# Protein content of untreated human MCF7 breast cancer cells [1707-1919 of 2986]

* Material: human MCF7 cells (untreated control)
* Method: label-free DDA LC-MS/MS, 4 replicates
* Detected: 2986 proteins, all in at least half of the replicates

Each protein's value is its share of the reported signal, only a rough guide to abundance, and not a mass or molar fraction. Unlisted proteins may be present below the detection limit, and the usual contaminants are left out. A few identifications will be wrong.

Desmoglein-2 (DSG2) [Q14126]: 28 ppm; Syntaxin-6 (STX6) [O43752]: 28 ppm; Phosphoribosylformylglycinamidine synthase (PFAS) [O15067]: 28 ppm; Cysteine--tRNA ligase, cytoplasmic (CARS1) [P49589]: 28 ppm; Lysosomal Pro-X carboxypeptidase (PRCP) [P42785]: 28 ppm; Secretory carrier-associated membrane protein 1 (SCAMP1) [O15126]: 28 ppm, seen in 3 of 4; Succinate--CoA ligase [ADP/GDP-forming] subunit alpha, mitochondrial (SUCLG1) [P53597]: 28 ppm; PDZ and LIM domain protein 5 (PDLIM5) [Q96HC4]: 28 ppm; GMP reductase 2 (GMPR2) [Q9P2T1]: 28 ppm; Large ribosomal subunit protein mL49 (MRPL49) [Q13405]: 28 ppm; Protein kinase C iota type (PRKCI) [P41743]: 28 ppm; Pyruvate dehydrogenase phosphatase regulatory subunit, mitochondrial (PDPR) [Q8NCN5]: 28 ppm; Guanine nucleotide exchange factor VAV2 (VAV2) [P52735]: 28 ppm; Transportin-1 (TNPO1) [Q92973]: 28 ppm; Putative hydrolase DDAH2 (DDAH2) [O95865]: 28 ppm; Mitogen-activated protein kinase 1 (MAPK1) [P28482]: 28 ppm; Ras-related protein Rab-25 (RAB25) [P57735]: 28 ppm; Superkiller complex protein 8 (SKIC8) [Q9GZS3]: 28 ppm; ATP synthase mitochondrial F1 complex assembly factor 2 (ATPAF2) [Q8N5M1]: 28 ppm; PHD finger-like domain-containing protein 5A (PHF5A) [Q7RTV0]: 28 ppm; NADH-cytochrome b5 reductase 1 (CYB5R1) [Q9UHQ9]: 28 ppm; ADP-ribosylation factor 5 (ARF5) [P84085]: 28 ppm; Spermatid perinuclear RNA-binding protein (STRBP) [Q96SI9]: 28 ppm; CTP synthase 2 (CTPS2) [Q9NRF8]: 28 ppm, seen in 3 of 4; EKC/KEOPS complex subunit LAGE3 (LAGE3) [Q14657]: 27 ppm, seen in 3 of 4; Serine/threonine-protein kinase TAO3 (TAOK3) [Q9H2K8]: 27 ppm.
Isocitrate dehydrogenase [NAD] subunit beta, mitochondrial (IDH3B) [O43837]: 27 ppm; C-terminal-binding protein 2 (CTBP2) [P56545]: 27 ppm; Structural maintenance of chromosomes protein 2 (SMC2) [O95347]: 27 ppm; Oxysterol-binding protein 1 (OSBP) [P22059]: 27 ppm; Protein RER1 (RER1) [O15258]: 27 ppm; Gephyrin (GPHN) [Q9NQX3]: 27 ppm; Guanine nucleotide-binding protein G(i) subunit alpha-3 (GNAI3) [P08754]: 27 ppm; MKI67 FHA domain-interacting nucleolar phosphoprotein (NIFK) [Q9BYG3]: 27 ppm; SNW domain-containing protein 1 (SNW1) [Q13573]: 27 ppm; Stromal cell-derived factor 2-like protein 1 (SDF2L1) [Q9HCN8]: 27 ppm, seen in 3 of 4; Inositol-3-phosphate synthase 1 (ISYNA1) [Q9NPH2]: 27 ppm; Survival of motor neuron-related-splicing factor 30 (SMNDC1) [O75940]: 27 ppm; Zinc finger protein-like 1 (ZFPL1) [O95159]: 27 ppm; CCR4-NOT transcription complex subunit 1 (CNOT1) [A5YKK6]: 27 ppm; Inositol 1,4,5-trisphosphate-gated calcium channel ITPR3 (ITPR3) [Q14573]: 27 ppm, seen in 3 of 4; Band 4.1-like protein 2 (EPB41L2) [O43491]: 27 ppm; Tax1-binding protein 3 (TAX1BP3) [O14907]: 27 ppm; Receptor-type tyrosine-protein phosphatase F (PTPRF) [P10586]: 27 ppm; NADPH:adrenodoxin oxidoreductase, mitochondrial (FDXR) [P22570]: 27 ppm; Nucleolar protein 16 (NOP16) [Q9Y3C1]: 26 ppm; Branched-chain alpha-ketoacid dehydrogenase kinase (BCKDK) [O14874]: 26 ppm; Myb-binding protein 1A (MYBBP1A) [Q9BQG0]: 26 ppm; Sialate O-acetylesterase (SIAE) [Q9HAT2]: 26 ppm; Protein tyrosine phosphatase type IVA 1 (PTP4A1) [Q93096]: 26 ppm; N-alpha-acetyltransferase 15, NatA auxiliary subunit (NAA15) [Q9BXJ9]: 26 ppm; GDP-fucose protein O-fucosyltransferase 1 (POFUT1) [Q9H488]: 26 ppm.
Cleavage stimulation factor subunit 3 (CSTF3) [Q12996]: 26 ppm; Transmembrane emp24 domain-containing protein 4 (TMED4) [Q7Z7H5]: 26 ppm, seen in 3 of 4; Exportin-T (XPOT) [O43592]: 26 ppm; Ubiquitin-like protein NEDD8 (NEDD8) [Q15843]: 26 ppm; Thimet oligopeptidase (THOP1) [P52888]: 26 ppm; Serine/threonine-protein phosphatase 4 catalytic subunit (PPP4C) [P60510]: 26 ppm; Cleavage stimulation factor subunit 2 (CSTF2) [P33240]: 26 ppm; Kunitz-type protease inhibitor 2 (SPINT2) [O43291]: 26 ppm; Junctional adhesion molecule A (F11R) [Q9Y624]: 26 ppm; Ragulator complex protein LAMTOR2 (LAMTOR2) [Q9Y2Q5]: 25 ppm; cAMP-dependent protein kinase type I-alpha regulatory subunit (PRKAR1A) [P10644]: 25 ppm; Mitochondrial import receptor subunit TOM5 homolog (TOMM5) [Q8N4H5]: 25 ppm, seen in 3 of 4; Interferon regulatory factor 2-binding protein 2 (IRF2BP2) [Q7Z5L9]: 25 ppm; RNA-binding protein with multiple splicing (RBPMS) [Q93062]: 25 ppm, seen in 3 of 4; WD repeat-containing protein 82 (WDR82) [Q6UXN9]: 25 ppm; Phosphopantothenate--cysteine ligase (PPCS) [Q9HAB8]: 25 ppm; ADP-ribose pyrophosphatase, mitochondrial (NUDT9) [Q9BW91]: 25 ppm; Procollagen galactosyltransferase 1 (COLGALT1) [Q8NBJ5]: 25 ppm; Huntingtin-interacting protein 1-related protein (HIP1R) [O75146]: 25 ppm; Bifunctional methylenetetrahydrofolate dehydrogenase/cyclohydrolase, mitochondrial (MTHFD2) [P13995]: 25 ppm; NAD kinase 2, mitochondrial (NADK2) [Q4G0N4]: 25 ppm; Basigin (BSG) [P35613]: 25 ppm; Solute carrier family 12 member 2 (SLC12A2) [P55011]: 25 ppm; Kanadaptin (SLC4A1AP) [Q9BWU0]: 25 ppm; Ubiquitin-fold modifier-conjugating enzyme 1 (UFC1) [Q9Y3C8]: 24 ppm, seen in 3 of 4; Nuclear pore complex protein Nup50 (NUP50) [Q9UKX7]: 24 ppm.
Poly(A)-specific ribonuclease PARN (PARN) [O95453]: 24 ppm; U6 snRNA-associated Sm-like protein LSm5 (LSM5) [Q9Y4Y9]: 24 ppm, seen in 3 of 4; Cytochrome b-c1 complex subunit 8 (UQCRQ) [O14949]: 24 ppm; Transcriptional repressor CTCF (CTCF/CTCFL) [P49711]: 24 ppm; Choline transporter-like protein 1 (SLC44A1) [Q8WWI5]: 24 ppm; Golgin subfamily A member 1 (GOLGA1) [Q92805]: 24 ppm; Transmembrane emp24 domain-containing protein 1 (TMED1) [Q13445]: 24 ppm; 4-hydroxyphenylpyruvate dioxygenase-like protein (HPDL) [Q96IR7]: 24 ppm; Hepatocyte growth factor-regulated tyrosine kinase substrate (HGS) [O14964]: 24 ppm; Myosin-10 (MYH10) [P35580]: 24 ppm; Target of Myb1 membrane trafficking protein (TOM1) [O60784]: 24 ppm; Mitochondrial import inner membrane translocase subunit Tim9 (TIMM9) [Q9Y5J7]: 24 ppm, seen in 3 of 4; E3 ubiquitin-protein ligase UBR5 (UBR5) [O95071]: 24 ppm; F-box-like/WD repeat-containing protein TBL1XR1 (TBL1XR1) [Q9BZK7]: 24 ppm; Eukaryotic initiation factor 4A-II (EIF4A2) [Q14240]: 24 ppm; Outer kinetochore KNL1 complex subunit KNL1 (KNL1) [Q8NG31]: 24 ppm, seen in 2 of 4; Erlin-2 (ERLIN2) [O94905]: 24 ppm; Putative lipid scramblase CLPTM1 (CLPTM1) [O96005]: 24 ppm; Porphobilinogen deaminase (HMBS) [P08397]: 24 ppm; 3-beta-hydroxysteroid-Delta(8),Delta(7)-isomerase (EBP) [Q15125]: 23 ppm; Tumor susceptibility gene 101 protein (TSG101) [Q99816]: 23 ppm; Receptor expression-enhancing protein 6 (REEP6) [Q96HR9]: 23 ppm; cAMP-regulated phosphoprotein 19 (ARPP19) [P56211]: 23 ppm, seen in 3 of 4; Nuclear pore complex protein Nup93 (NUP93) [Q8N1F7]: 23 ppm; NADH dehydrogenase [ubiquinone] 1 beta subcomplex subunit 10 (NDUFB10) [O96000]: 23 ppm; Peptidyl-prolyl cis-trans isomerase-like 3 (PPIL3) [Q9H2H8]: 23 ppm.
Protein canopy homolog 3 (CNPY3) [Q9BT09]: 23 ppm; General transcription factor IIF subunit 1 (GTF2F1) [P35269]: 23 ppm; Nuclear pore complex protein Nup133 (NUP133) [Q8WUM0]: 23 ppm; Solute carrier family 2, facilitated glucose transporter member 1 (SLC2A1) [P11166]: 23 ppm; Interferon-induced, double-stranded RNA-activated protein kinase (EIF2AK2) [P19525]: 23 ppm, seen in 3 of 4; Syntaxin-12 (STX12) [Q86Y82]: 23 ppm; Uracil-DNA glycosylase (UNG) [P13051]: 23 ppm; Heat shock-related 70 kDa protein 2 (HSPA2) [P54652]: 23 ppm; A-kinase anchor protein 9 (AKAP9) [Q99996]: 23 ppm; AP-1 complex subunit mu-1 (AP1M1) [Q9BXS5]: 23 ppm; RNA-binding protein 28 (RBM28) [Q9NW13]: 23 ppm; FLYWCH family member 2 (FLYWCH2) [Q96CP2]: 23 ppm; Ribosome biogenesis protein BOP1 (BOP1) [Q14137]: 23 ppm; BRO1 domain-containing protein BROX (BROX) [Q5VW32]: 23 ppm; EF-hand domain-containing protein D2 (EFHD2) [Q96C19]: 23 ppm; Pleiotropic regulator 1 (PLRG1) [O43660]: 22 ppm; BRCA2 and CDKN1A-interacting protein (BCCIP) [Q9P287]: 22 ppm; Transmembrane ascorbate-dependent reductase CYB561 (CYB561) [P49447]: 22 ppm; NADH dehydrogenase [ubiquinone] iron-sulfur protein 5 (NDUFS5) [O43920]: 22 ppm; Telomerase RNA component interacting RNase (TRIR) [Q9BQ61]: 22 ppm; Fatty acid-binding protein 5 (FABP5) [Q01469]: 22 ppm, seen in 3 of 4; Phosphomannomutase 2 (PMM2) [O15305]: 22 ppm; CDGSH iron-sulfur domain-containing protein 2 (CISD2) [Q8N5K1]: 22 ppm, seen in 3 of 4; Signal peptide peptidase (HM13) [Q8TCT9]: 22 ppm; Zinc finger CCCH domain-containing protein 11A (ZC3H11A) [O75152]: 22 ppm; Synaptogyrin-2 (SYNGR2) [O43760]: 22 ppm, seen in 3 of 4.
Calcyphosin (CAPS) [Q13938]: 22 ppm; Density-regulated protein (DENR) [O43583]: 22 ppm; Small ribosomal subunit protein uS2m (MRPS2) [Q9Y399]: 22 ppm, seen in 3 of 4; Scaffold attachment factor B2 (SAFB2) [Q14151]: 22 ppm, seen in 3 of 4; Tetratricopeptide repeat protein 9C (TTC9C) [Q8N5M4]: 22 ppm; Fructose-2,6-bisphosphatase TIGAR (TIGAR) [Q9NQ88]: 22 ppm; Pre-mRNA-splicing factor ATP-dependent RNA helicase PRP16 (DHX38) [Q92620]: 22 ppm; Inactive C-alpha-formylglycine-generating enzyme 2 (SUMF2) [Q8NBJ7]: 22 ppm; Cytoplasmic dynein 1 light intermediate chain 2 (DYNC1LI2) [O43237]: 22 ppm; Peptidyl-prolyl cis-trans isomerase NIMA-interacting 1 (PIN1) [Q13526]: 22 ppm; Epidermal growth factor receptor kinase substrate 8-like protein 1 (EPS8L1) [Q8TE68]: 22 ppm; Epithelial splicing regulatory protein 2 (ESRP2) [Q9H6T0]: 22 ppm, seen in 3 of 4; Golgi phosphoprotein 3-like (GOLPH3L) [Q9H4A5]: 22 ppm, seen in 3 of 4; Phosphatidylinositol transfer protein beta isoform (PITPNB) [P48739]: 22 ppm; Protein NipSnap homolog 1 (NIPSNAP1) [Q9BPW8]: 22 ppm, seen in 2 of 4; Medium-chain acyl-CoA ligase ACSF2, mitochondrial (ACSF2) [Q96CM8]: 22 ppm; Polyglutamine-binding protein 1 (PQBP1) [O60828]: 22 ppm; Peptidyl-prolyl cis-trans isomerase NIMA-interacting 4 (PIN4) [Q9Y237]: 22 ppm; Sulfide:quinone oxidoreductase, mitochondrial (SQOR) [Q9Y6N5]: 22 ppm; Serum paraoxonase/arylesterase 2 (PON2) [Q15165]: 22 ppm; Tyrosine-protein kinase BAZ1B (BAZ1B) [Q9UIG0]: 21 ppm; ADP-ribose glycohydrolase MACROD1 (MACROD1) [Q9BQ69]: 21 ppm; Serine beta-lactamase-like protein LACTB, mitochondrial (LACTB) [P83111]: 21 ppm; CD44 antigen (CD44) [P16070]: 21 ppm; Lysophosphatidylserine lipase ABHD12 (ABHD12) [Q8N2K0]: 21 ppm, seen in 3 of 4; Small ribosomal subunit protein mS35 (MRPS35) [P82673]: 21 ppm.
ATP synthase F(0) complex subunit g, mitochondrial (ATP5MG) [O75964]: 21 ppm; Ubiquitin carboxyl-terminal hydrolase isozyme L5 (UCHL5) [Q9Y5K5]: 21 ppm; Wolframin (WFS1) [O76024]: 21 ppm; RRP12-like protein (RRP12) [Q5JTH9]: 21 ppm; Cyclin-dependent kinases regulatory subunit 1 (CKS1B) [P61024]: 21 ppm, seen in 3 of 4; U3 small nucleolar RNA-interacting protein 2 (RRP9) [O43818]: 21 ppm; Transcription factor Sp3 (SP3) [Q02447]: 21 ppm; Crk-like protein (CRKL) [P46109]: 21 ppm; Pseudouridylate synthase 1 homolog (PUS1) [Q9Y606]: 21 ppm; Hydroxymethylglutaryl-CoA lyase, mitochondrial (HMGCL) [P35914]: 21 ppm, seen in 3 of 4; Exosome complex component MTR3 (EXOSC6) [Q5RKV6]: 21 ppm, seen in 3 of 4; Zinc finger Ran-binding domain-containing protein 2 (ZRANB2) [O95218]: 21 ppm; Stromal cell-derived factor 2 (SDF2) [Q99470]: 21 ppm; Calcium homeostasis endoplasmic reticulum protein (CHERP) [Q8IWX8]: 21 ppm; DNA mismatch repair protein Msh2 (MSH2) [P43246]: 21 ppm; Rab-like protein 6 (RABL6) [Q3YEC7]: 21 ppm; Mitochondrial import receptor subunit TOM34 (TOMM34) [Q15785]: 21 ppm; Sortilin (SORT1) [Q99523]: 21 ppm; Rab11 family-interacting protein 1 (RAB11FIP1) [Q6WKZ4]: 21 ppm; Lipolysis-stimulated lipoprotein receptor (LSR) [Q86X29]: 21 ppm; Epithelial splicing regulatory protein 1 (ESRP1) [Q6NXG1]: 21 ppm, seen in 3 of 4; D-aminoacyl-tRNA deacylase 1 (DTD1) [Q8TEA8]: 20 ppm; Coiled-coil domain-containing protein 22 (CCDC22) [O60826]: 20 ppm; Sister chromatid cohesion protein PDS5 homolog A (PDS5A) [Q29RF7]: 20 ppm; Coiled-coil domain-containing protein 86 (CCDC86) [Q9H6F5]: 20 ppm; Transmembrane protein 87A (TMEM87A) [Q8NBN3]: 20 ppm, seen in 3 of 4.
Ribosomal protein eL42-like (RPL36AL) [Q969Q0]: 20 ppm; AMP deaminase 2 (AMPD2) [Q01433]: 20 ppm; Tyrosine-protein kinase CSK (CSK) [P41240]: 20 ppm; Lipopolysaccharide-responsive and beige-like anchor protein (LRBA) [P50851]: 20 ppm; 5'-nucleotidase domain-containing protein 3 (NT5DC3) [Q86UY8]: 20 ppm, seen in 3 of 4; UBX domain-containing protein 4 (UBXN4) [Q92575]: 20 ppm, seen in 2 of 4; CUGBP Elav-like family member 1 (CELF1) [Q92879]: 20 ppm, seen in 3 of 4; Transcription factor p65 (RELA) [Q04206]: 20 ppm; Zinc finger protein 638 (ZNF638) [Q14966]: 20 ppm; NADH dehydrogenase [ubiquinone] 1 alpha subcomplex subunit 7 (NDUFA7) [O95182]: 20 ppm; Protein polybromo-1 (PBRM1) [Q86U86]: 20 ppm; Actin-histidine N-methyltransferase (SETD3) [Q86TU7]: 20 ppm; Signal peptidase complex subunit 1 (SPCS1) [Q9Y6A9]: 20 ppm, seen in 3 of 4; Tubulin-folding cofactor B (TBCB) [Q99426]: 20 ppm, seen in 3 of 4; Xaa-Pro dipeptidase (PEPD) [P12955]: 20 ppm, seen in 3 of 4; Serine/threonine-protein kinase OSR1 (OXSR1) [O95747]: 20 ppm; Ran-binding protein 3 (RANBP3) [Q9H6Z4]: 20 ppm; DNA repair protein complementing XP-C cells (XPC) [Q01831]: 19 ppm; Delta-aminolevulinic acid dehydratase (ALAD) [P13716]: 19 ppm; Protein IWS1 homolog (IWS1) [Q96ST2]: 19 ppm; Serine/threonine-protein phosphatase 4 regulatory subunit 3A (PPP4R3A) [Q6IN85]: 19 ppm; Protein FAM50A (FAM50A) [Q14320]: 19 ppm; NADH dehydrogenase [ubiquinone] iron-sulfur protein 6, mitochondrial (NDUFS6) [O75380]: 19 ppm; Heat shock 70 kDa protein 14 (HSPA14) [Q0VDF9]: 19 ppm; Insulin-like growth factor 1 receptor (IGF1R) [P08069]: 19 ppm; Golgin subfamily A member 5 (GOLGA5) [Q8TBA6]: 19 ppm.
CD63 antigen (CD63) [P08962]: 19 ppm, seen in 2 of 4; Medium-chain specific acyl-CoA dehydrogenase, mitochondrial (ACADM) [P11310]: 19 ppm; Centromere-associated protein E (CENPE) [Q02224]: 19 ppm; Serine/arginine-rich splicing factor 11 (SRSF11) [Q05519]: 19 ppm, seen in 2 of 4; Anamorsin (CIAPIN1) [Q6FI81]: 19 ppm.